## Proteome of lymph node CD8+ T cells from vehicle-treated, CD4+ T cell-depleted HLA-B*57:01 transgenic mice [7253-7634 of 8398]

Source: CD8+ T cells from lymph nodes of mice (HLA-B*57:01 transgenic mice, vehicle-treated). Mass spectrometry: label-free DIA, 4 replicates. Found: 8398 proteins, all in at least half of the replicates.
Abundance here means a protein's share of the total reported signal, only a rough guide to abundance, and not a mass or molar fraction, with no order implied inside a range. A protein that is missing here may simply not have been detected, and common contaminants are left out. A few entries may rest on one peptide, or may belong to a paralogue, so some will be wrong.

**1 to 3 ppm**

| gene | protein |
| --- | --- |
| Aamdc | Mth938 domain-containing protein |
| Acot1 | Acyl-coenzyme A thioesterase 1 |
| Acp3 | Prostatic acid phosphatase |
| Actl6b | Actin-like protein 6B |
| Actmap | Actin maturation protease |
| Acvrl1 | Activin receptor type-1-like |
| Adamtsl1 | ADAMTS-like protein 1 |
| Ak4 | Adenylate kinase 4, mitochondrial |
| Akt3 | RAC-gamma serine/threonine-protein kinase |
| Alcam | CD166 antigen |
| Aldh1l2 | Mitochondrial 10-formyltetrahydrofolate dehydrogenase |
| Alg14 | UDP-N-acetylglucosamine transferase subunit ALG14 |
| Ank1 | Ankyrin-1 |
| Ankrd49 | Ankyrin repeat domain-containing protein 49 |
| Anpep | Aminopeptidase N |
| Aoc3 | Amine oxidase [copper-containing] 3 |
| Apob | Apolipoprotein B-100 |
| App | Amyloid-beta precursor protein |
| Aqp6 | Aquaporin-6 |
| Ar | Androgen receptor |
| Arid3a | AT-rich interactive domain-containing protein 3A |
| Arl5c | ADP-ribosylation factor-like protein 5C |
| Armc5 | Armadillo repeat-containing protein 5 |
| Asph | Aspartyl/asparaginyl beta-hydroxylase |
| Aspm | Abnormal spindle-like microcephaly-associated protein homolog |
| Atg14 | Beclin 1-associated autophagy-related key regulator |
| Atg4b | Cysteine protease ATG4B |
| Atg4d | Cysteine protease ATG4D |
| Atp7a | Copper-transporting ATPase 1 |
| Atpsckmt | ATP synthase subunit C lysine N-methyltransferase |
| B1ARW8 | Uncharacterized protein C1orf122 homolog |
| B9d2 | B9 domain-containing protein 2 |
| Bcl6 | B-cell lymphoma 6 protein homolog |
| Bet1l | BET1-like protein |
| Bgn | Biglycan |
| Bicdl1 | BICD family-like cargo adapter 1 |
| Blzf1 | Golgin-45 |
| Brf1 | Transcription factor IIIB 90 kDa subunit |
| Bsn | Protein bassoon |
| Btk | Tyrosine-protein kinase BTK |
| C9orf72 | Guanine nucleotide exchange factor C9orf72 homolog |
| Ca3 | Carbonic anhydrase 3 |
| Calhm2 | Calcium homeostasis modulator protein 2 |
| Camsap2 | Calmodulin-regulated spectrin-associated protein 2 |
| Casp8ap2 | CASP8-associated protein 2 |
| Cbx2 | Chromobox protein homolog 2 |
| Ccdc82 | Coiled-coil domain-containing protein 82 |
| Ccr9 | C-C chemokine receptor type 9 |
| Cd151 | CD151 antigen |
| Cd200r4 | Cell surface glycoprotein CD200 receptor 4 |
| Cd3d | T-cell surface glycoprotein CD3 delta chain |
| Cd40 | Tumor necrosis factor receptor superfamily member 5 |
| Cd68 | Macrosialin |
| Cdc42bpb | Serine/threonine-protein kinase MRCK beta |
| Cenpb | Major centromere autoantigen B |
| Cenpe | Centromere-associated protein E |
| Cenpk | Centromere protein K |
| Cenpn | Centromere protein N |
| Cep63 | Centrosomal protein of 63 kDa |
| Chek1 | Serine/threonine-protein kinase Chk1 |
| Chmp1b2 | Charged multivesicular body protein 1B2 |
| Cibar1 | CBY1-interacting BAR domain-containing protein 1 |
| Cir1 | Corepressor interacting with RBPJ 1 |
| Ckmt2 | Creatine kinase S-type, mitochondrial |
| Cldn5 | Claudin-5 |
| Cln3 | Battenin |
| Cluap1 | Clusterin-associated protein 1 |
| Cnih1 | Protein cornichon homolog 1 |
| Cnot6 | CCR4-NOT transcription complex subunit 6 |
| Coa8 | Cytochrome c oxidase assembly factor 8 |
| Col6a1 | Collagen alpha-1(VI) chain |
| Cpap | Centrosomal P4.1-associated protein |
| Cpd | Carboxypeptidase D |
| Cpped1 | Serine/threonine-protein phosphatase CPPED1 |
| Cramp1 | Protein cramped-like |
| Cript | Cysteine-rich PDZ-binding protein |
| Csf1r | Macrophage colony-stimulating factor 1 receptor |
| Csnk1e | Casein kinase I isoform epsilon |
| Cxcl10 | C-X-C motif chemokine 10 |
| Cxcl13 | C-X-C motif chemokine 13 |
| Cxcr4 | C-X-C chemokine receptor type 4 |
| Cyp27a1 | Sterol 26-hydroxylase, mitochondrial |
| Dazap2 | DAZ-associated protein 2 |
| Ddah1 | N(G),N(G)-dimethylarginine dimethylaminohydrolase 1 |
| Disc1 | Disrupted in schizophrenia 1 homolog |
| Dlg4 | Disks large homolog 4 |
| Dna2 | DNA replication ATP-dependent helicase/nuclease DNA2 |
| Dntt | DNA nucleotidylexotransferase |
| Dock4 | Dedicator of cytokinesis protein 4 |
| Dok3 | Docking protein 3 |
| Dse | Dermatan-sulfate epimerase |
| Dtnb | Dystrobrevin beta |
| Dtwd2 | tRNA-uridine aminocarboxypropyltransferase 2 |
| Dtx1 | E3 ubiquitin-protein ligase DTX1 |
| Dusp3 | Dual specificity protein phosphatase 3 |
| E2f3 | Transcription factor E2F3 |
| Ebpl | Emopamil-binding protein-like |
| Egr1 | Early growth response protein 1 |
| Enpp5 | Ectonucleotide pyrophosphatase/phosphodiesterase family member 5 |
| Entpd1 | Ectonucleoside triphosphate diphosphohydrolase 1 |
| Entr1 | Endosome-associated-trafficking regulator 1 |
| Eppk1 | Epiplakin |
| Fam111a | Serine protease FAM111A |
| Fam177a1 | Protein FAM177A1 |
| Fam185a | Protein FAM185A |
| Fam204a | Protein FAM204A |
| Fancd2 | Fanconi anemia group D2 protein homolog |
| Fbxl4 | F-box/LRR-repeat protein 4 |
| Fbxo30 | F-box only protein 30 |
| Fbxw2 | F-box/WD repeat-containing protein 2 |
| Fbxw4 | F-box/WD repeat-containing protein 4 |
| Fdft1 | Squalene synthase |
| Fgd2 | FYVE, RhoGEF and PH domain-containing protein 2 |
| Fmnl2 | Formin-like protein 2 |
| Frmd4a | FERM domain-containing protein 4A |
| Gc | Vitamin D-binding protein |
| Gca | Grancalcin |
| Gda | Guanine deaminase |
| Gna15 | Guanine nucleotide-binding protein subunit alpha-15 |
| Gpatch11 | G patch domain-containing protein 11 |
| Gpr180 | Integral membrane protein GPR180 |
| Gpr65 | G-protein coupled receptor 65 |
| Grk5 | G protein-coupled receptor kinase 5 |
| Gsk3b | Glycogen synthase kinase-3 beta |
| Gsta4 | Glutathione S-transferase A4 |
| Gstm4 | Glutathione S-transferase Mu 4 |
| Gstt3 | Glutathione S-transferase theta-3 |
| Gzmk | Granzyme K |
| H2ac21 | Histone H2A type 2-B |
| Haghl | Hydroxyacylglutathione hydrolase-like protein |
| Hbp1 | HMG box-containing protein 1 |
| Hebp1 | Heme-binding protein 1 |
| Hivep3 | Transcription factor HIVEP3 |
| Homer1 | Homer protein homolog 1 |
| Hrg | Histidine-rich glycoprotein |
| Id3 | DNA-binding protein inhibitor ID-3 |
| Iffo2 | Intermediate filament family orphan 2 |
| Ift20 | Intraflagellar transport protein 20 homolog |
| Igkv12-41 | Immunoglobulin kappa chain variable 12-41 |
| Il3ra | Interleukin-3 receptor subunit alpha |
| Iqcb1 | IQ calmodulin-binding motif-containing protein 1 |
| Iqce | IQ domain-containing protein E |
| Itgb3bp | Centromere protein R |
| Jade1 | Protein Jade-1 |
| Jade3 | Protein Jade-3 |
| Jmjd4 | 2-oxoglutarate and iron-dependent oxygenase JMJD4 |
| Jup | Junction plakoglobin |
| Katnip | Katanin-interacting protein |
| Kcnma1 | Calcium-activated potassium channel subunit alpha-1 |
| Kctd20 | BTB/POZ domain-containing protein KCTD20 |
| Kif23 | Kinesin-like protein KIF23 |
| Kif3a | Kinesin-like protein KIF3A |
| Klf6 | Krueppel-like factor 6 |
| Klf7 | Krueppel-like factor 7 |
| Klhl20 | Kelch-like protein 20 |
| Klrb1b | Killer cell lectin-like receptor subfamily B member 1B allele A |
| Lamb2 | Laminin subunit beta-2 |
| Lamc1 | Laminin subunit gamma-1 |
| Lcmt2 | tRNA wybutosine-synthesizing protein 4 |
| Leg1 | Protein LEG1 homolog |
| Lrrc28 | Leucine-rich repeat-containing protein 28 |
| Lrrk1 | Leucine-rich repeat serine/threonine-protein kinase 1 |
| Luzp1 | Leucine zipper protein 1 |
| Lyz1 | Lysozyme C-1 |
| Maco1 | Macoilin |
| Maob | Amine oxidase [flavin-containing] B |
| Mapk12 | Mitogen-activated protein kinase 12 |
| Marchf7 | E3 ubiquitin-protein ligase MARCHF7 |
| Marco | Macrophage receptor MARCO |
| Mbd4 | Methyl-CpG-binding domain protein 4 |
| Mbnl2 | Muscleblind-like protein 2 |
| Mbtps2 | Membrane-bound transcription factor site-2 protease |
| Mcph1 | Microcephalin |
| Mdm4 | Protein Mdm4 |
| Med9 | Mediator of RNA polymerase II transcription subunit 9 |
| Mettl25 | Probable methyltransferase-like protein 25 |
| Mettl6 | tRNA N(3)-cytidine methyltransferase METTL6 |
| Mex3c | RNA-binding E3 ubiquitin-protein ligase MEX3C |
| Mfsd14a | Hippocampus abundant transcript 1 protein |
| Mgme1 | Mitochondrial genome maintenance exonuclease 1 |
| Miga1 | Mitoguardin 1 |
| Mob2 | MOB kinase activator 2 |
| Mospd3 | Motile sperm domain-containing protein 3 |
| Mphosph9 | M-phase phosphoprotein 9 |
| Msr1 | Macrophage scavenger receptor types I and II |
| Msrb1 | Methionine-R-sulfoxide reductase B1 |
| Myadm | Myeloid-associated differentiation marker |
| Myc | Myc proto-oncogene protein |
| Myoz1 | Myozenin-1 |
| Nabp2 | SOSS complex subunit B1 |
| Ndc80 | Kinetochore protein NDC80 homolog |
| Ndst1 | Bifunctional heparan sulfate N-deacetylase/N-sulfotransferase 1 |
| Nebl | LIM zinc-binding domain-containing Nebulette |
| Nek3 | Serine/threonine-protein kinase Nek3 |
| Neurl4 | Neuralized-like protein 4 |
| Nid1 | Nidogen-1 |
| Ninj1 | Ninjurin-1 |
| Nsl1 | Kinetochore-associated protein NSL1 homolog |
| Nudt15 | Nucleotide triphosphate diphosphatase NUDT15 |
| Obp2a | Odorant-binding protein 2a |
| Oip5 | Protein Mis18-beta |
| Orc6 | Origin recognition complex subunit 6 |
| Otud3 | OTU domain-containing protein 3 |
| P01630 | Ig kappa chain V-II region 7S34.1 |
| P01644 | Ig kappa chain V-V region HP R16.7 |
| P01741 | Ig heavy chain V region |
| P01853 | T-cell receptor gamma chain C region C10.5 |
| P01878 | Ig alpha chain C region |
| P18526 | Ig heavy chain V region 345 |
| Paat | ATPase PAAT |
| Pax5 | Paired box protein Pax-5 |
| Pde4a | 3',5'-cyclic-AMP phosphodiesterase 4A |
| Pglyrp1 | Peptidoglycan recognition protein 1 |
| Piga | Phosphatidylinositol N-acetylglucosaminyltransferase subunit A |
| Pja1 | E3 ubiquitin-protein ligase Praja-1 |
| Pklr | Pyruvate kinase PKLR |
| Pkp4 | Plakophilin-4 |
| Pla2g6 | 85/88 kDa calcium-independent phospholipase A2 |
| Plcxd2 | PI-PLC X domain-containing protein 2 |
| Plekha6 | Pleckstrin homology domain-containing family A member 6 |
| Plk1 | Serine/threonine-protein kinase PLK1 |
| Pmf1 | Polyamine-modulated factor 1 |
| Pou2f2 | POU domain, class 2, transcription factor 2 |
| Pprc1 | Peroxisome proliferator-activated receptor gamma coactivator-related protein 1 |
| Prdm1 | PR domain zinc finger protein 1 |
| Prelid3b | PRELI domain containing protein 3B |
| Prelp | Prolargin |
| Prkce | Protein kinase C epsilon type |
| Prkcz | Protein kinase C zeta type |
| Prnp | Major prion protein |
| Prpf40b | Pre-mRNA-processing factor 40 homolog B |
| Psmc3ip | Homologous-pairing protein 2 homolog |
| Psrc1 | Proline/serine-rich coiled-coil protein 1 |
| Ptgr1 | Prostaglandin reductase 1 |
| Ptp4a3 | Protein tyrosine phosphatase type IVA 3 |
| Pycr1 | Pyrroline-5-carboxylate reductase 1, mitochondrial |
| Pyroxd1 | Pyridine nucleotide-disulfide oxidoreductase domain-containing protein 1 |
| Q3UE31 | Uncharacterized protein KIAA0930 homolog |
| Q8K207 | Uncharacterized protein C1orf21 homolog |
| Q8R092 | Protein C1orf43 homolog |
| Q9D2X8 | Uncharacterized protein C8orf76 homolog |
| Q9D9H8 | Mitochondrial protein C2orf69 homolog |
| Rab12 | Ras-related protein Rab-12 |
| Rab28 | Ras-related protein Rab-28 |
| Rab31 | Ras-related protein Rab-31 |
| Rab40c | Ras-related protein Rab-40C |
| Rabl2 | Rab-like protein 2A |
| Rabl3 | Rab-like protein 3 |
| Rad51b | DNA repair protein RAD51 homolog 2 |
| Rad51d | DNA repair protein RAD51 homolog 4 |
| Rad54l | DNA repair and recombination protein RAD54-like |
| Rassf3 | Ras association domain-containing protein 3 |
| Raver2 | Ribonucleoprotein PTB-binding 2 |
| Rbis | Ribosomal biogenesis factor |
| Relt | Tumor necrosis factor receptor superfamily member 19L |
| Retreg1 | Reticulophagy regulator 1 |
| Rhob | Rho-related GTP-binding protein RhoB |
| Rhoq | Rho-related GTP-binding protein RhoQ |
| Ripor1 | Rho family-interacting cell polarization regulator 1 |
| Rnf139 | E3 ubiquitin-protein ligase RNF139 |
| Romo1 | Reactive oxygen species modulator 1 |
| Rpgr | X-linked retinitis pigmentosa GTPase regulator |
| Rpl37 | Large ribosomal subunit protein eL37 |
| Rps6kc1 | Ribosomal protein S6 kinase delta-1 |
| Rtel1 | Regulator of telomere elongation helicase 1 |
| Rubcn | Run domain Beclin-1-interacting and cysteine-rich domain-containing protein |
| Rundc3b | RUN domain-containing protein 3B |
| Rxra | Retinoic acid receptor RXR-alpha |
| Rybp | RING1 and YY1-binding protein |
| Ryr1 | Ryanodine receptor 1 |
| Scoc | Short coiled-coil protein |
| Senp2 | Sentrin-specific protease 2 |
| Senp8 | Sentrin-specific protease 8 |
| Serpina1a/Serpina1c | Alpha-1-antitrypsin 1-1 |
| Serping1 | Plasma protease C1 inhibitor |
| Setd5 | Histone-lysine N-methyltransferase SETD5 |
| Simc1 | SUMO-interacting motif-containing protein 1 |
| Sipa1l3 | Signal-induced proliferation-associated 1-like protein 3 |
| Slc20a1 | Sodium-dependent phosphate transporter 1 |
| Slc35c2 | Solute carrier family 35 member C2 |
| Slc37a2 | Glucose-6-phosphate exchanger SLC37A2 |
| Slc39a4 | Zinc transporter ZIP4 |
| Slc39a6 | Zinc transporter ZIP6 |
| Slc4a1 | Band 3 anion transport protein |
| Slx1b | Structure-specific endonuclease subunit SLX1 |
| Smim13 | Small integral membrane protein 13 |
| Snapc5 | snRNA-activating protein complex subunit 5 |
| Sorcs2 | VPS10 domain-containing receptor SorCS2 |
| Sord | Sorbitol dehydrogenase |
| Spop | Speckle-type POZ protein |
| Srl | Sarcalumenin |
| Ssh3 | Protein phosphatase Slingshot homolog 3 |
| St14 | Suppressor of tumorigenicity 14 protein homolog |
| St3gal4 | CMP-N-acetylneuraminate-beta-galactosamide-alpha-2,3-sialyltransferase 4 |
| Stk38l | Serine/threonine-protein kinase 38-like |
| Swsap1 | ATPase SWSAP1 |
| Swt1 | Transcriptional protein SWT1 |
| Tacc2 | Transforming acidic coiled-coil-containing protein 2 |
| Tacc3 | Transforming acidic coiled-coil-containing protein 3 |
| Tagap | T-cell activation Rho GTPase-activating protein |
| Tasp1 | Threonine aspartase 1 |
| Tatdn3 | Putative deoxyribonuclease TATDN3 |
| Tcaf2 | TRPM8 channel-associated factor 2 |
| Tlcd1 | TLC domain-containing protein 1 |
| Tlr2 | Toll-like receptor 2 |
| Tlr3 | Toll-like receptor 3 |
| Tlr7 | Toll-like receptor 7 |
| Tmed9 | Transmembrane emp24 domain-containing protein 9 |
| Tmem104 | Transmembrane protein 104 |
| Tmem135 | Transmembrane protein 135 |
| Tmem154 | Transmembrane protein 154 |
| Tmem219 | Insulin-like growth factor-binding protein 3 receptor |
| Tmem222 | Transmembrane protein 222 |
| Tmem237 | Transmembrane protein 237 |
| Tmem242 | Transmembrane protein 242 |
| Tmem59 | Transmembrane protein 59 |
| Tnfrsf14 | Tumor necrosis factor receptor superfamily member 14 |
| Tnip2 | TNFAIP3-interacting protein 2 |
| Togaram1 | TOG array regulator of axonemal microtubules protein 1 |
| Tox | Thymocyte selection-associated high mobility group box protein TOX |
| Tp53 | Cellular tumor antigen p53 |
| Trim44 | Tripartite motif-containing protein 44 |
| Tstd2 | Thiosulfate sulfurtransferase/rhodanese-like domain-containing protein 2 |
| Ttl | Tubulin--tyrosine ligase |
| Uba1y | Ubiquitin-like modifier-activating enzyme 1 Y |
| Ufsp1 | Ufm1-specific protease 1 |
| Ugt1a6 | UDP-glucuronosyltransferase 1A6 |
| Uhmk1 | Serine/threonine-protein kinase Kist |
| Usp33 | Ubiquitin carboxyl-terminal hydrolase 33 |
| Usp37 | Ubiquitin carboxyl-terminal hydrolase 37 |
| Usp6nl | USP6 N-terminal-like protein |
| Uty | Histone demethylase UTY |
| Vipr1 | Vasoactive intestinal polypeptide receptor 1 |
| Vps9d1 | VPS9 domain-containing protein 1 |
| Wdr25 | WD repeat-containing protein 25 |
| Wipf2 | WAS/WASL-interacting protein family member 2 |
| Ybey | Endoribonuclease YbeY |
| Yif1b | Protein YIF1B |
| Yipf6 | Protein YIPF6 |
| Yod1 | Ubiquitin thioesterase OTU1 |
| Zbed3 | Zinc finger BED domain-containing protein 3 |
| Zbtb20 | Zinc finger and BTB domain-containing protein 20 |
| Zbtb3 | Zinc finger and BTB domain-containing protein 3 |
| Zbtb5 | Zinc finger and BTB domain-containing protein 5 |
| Zbtb8os | Protein archease |
| Zdhhc15 | Palmitoyltransferase ZDHHC15 |
| Zfp120 | Zinc finger protein 120 |
| Zfp54 | Zinc finger protein 54 |
| Zhx1 | Zinc fingers and homeoboxes protein 1 |
| Zkscan1 | Zinc finger protein with KRAB and SCAN domains 1 |
| Znf219 | Zinc finger protein 219 |
| Znf277 | Zinc finger protein 277 |
| Znf507 | Zinc finger protein 507 |
| Znf513 | Zinc finger protein 513 |
| Znf691 | Zinc finger protein 691 |
| Znf692 | Zinc finger protein 692 |
| Znf879 | Zinc finger protein 879 |
| Znrf1 | E3 ubiquitin-protein ligase ZNRF1 |
| Znrf2 | E3 ubiquitin-protein ligase ZNRF2 |

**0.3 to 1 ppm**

| gene | protein |
| --- | --- |
| Abhd17c | Alpha/beta hydrolase domain-containing protein 17C |
| Arid3b | AT-rich interactive domain-containing protein 3B |
| Bloc1s6 | Biogenesis of lysosome-related organelles complex 1 subunit 6 |
| Col12a1 | Collagen alpha-1(XII) chain |
| Col6a4 | Collagen alpha-4(VI) chain |
| Il10rb | Interleukin-10 receptor subunit beta |
| Pias3 | E3 SUMO-protein ligase PIAS3 |
| Q5XFZ0 | UPF0711 protein C18orf21 homolog |
| Q9CYI0 | Protein Njmu-R1 |
| Rmi1 | RecQ-mediated genome instability protein 1 |
| S100a9 | Protein S100-A9 |
| Sfmbt2 | Scm-like with four MBT domains protein 2 |
| Sh3rf1 | E3 ubiquitin-protein ligase SH3RF1 |
| Siglec10 | Sialic acid-binding Ig-like lectin 10 |
| Slc30a9 | Proton-coupled zinc antiporter SLC30A9, mitochondrial |
| Spata2 | Spermatogenesis-associated protein 2 |
| Stk11 | Serine/threonine-protein kinase STK11 |
| Taok1 | Serine/threonine-protein kinase TAO1 |
| Tmem129 | E3 ubiquitin-protein ligase TM129 |
| Trpm7 | Transient receptor potential cation channel subfamily M member 7 |
| Vps54 | Vacuolar protein sorting-associated protein 54 |
| Zbed4 | Zinc finger BED domain-containing protein 4 |
| Znf703 | Zinc finger protein 703 |